Mus musculus C1qtnf6, Complement C1q tumor necrosis factor-related protein 6

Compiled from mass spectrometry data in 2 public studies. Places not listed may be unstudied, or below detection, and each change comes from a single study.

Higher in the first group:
cytoplasmic fraction of bone marrow cells from INR leukemic mice co-cultured with bone marrow endothelial cells | Compound 27 Elovl1 inhibitor (5 days) vs vehicle | 3.7-fold (n=3)
membrane fraction of bone marrow cells from INR leukemic mice co-cultured with bone marrow endothelial cells | Compound 27 Elovl1 inhibitor (7 days) vs vehicle | 7.9-fold (n=3)

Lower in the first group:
sciatic nerve of C57BL/6J mice | 14-week-old vs 4-week-old females | quantified only in female 4 wk (n=3)